# Schizosaccharomyces pombe bfr1 – Brefeldin A resistance protein

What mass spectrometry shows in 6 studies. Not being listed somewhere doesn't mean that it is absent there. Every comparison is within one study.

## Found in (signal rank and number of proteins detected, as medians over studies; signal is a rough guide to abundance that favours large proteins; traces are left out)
- cultured cells — #450 of 1800 (4 studies, 310 to 670)

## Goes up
- Schizosaccharomyces pombe whole-cell lysates; phosphate-free medium for 4 h vs before starvation: 1.9-fold
- Schizosaccharomyces pombe whole-cell lysates; phosphate-free medium for 8 h vs before starvation: 1.9-fold
- Schizosaccharomyces pombe whole-cell lysates; phosphate-free medium for 12 h vs before starvation: 1.7-fold
- Schizosaccharomyces pombe whole-cell lysates; phosphate-free medium for 24 h vs before starvation: 1.4-fold

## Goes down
- culture medium of Schizosaccharomyces pombe cells grown in defined synthetic medium for 12 h; phosphate starvation for 12 h vs phosphate-replete medium: 1.9-fold (n=3)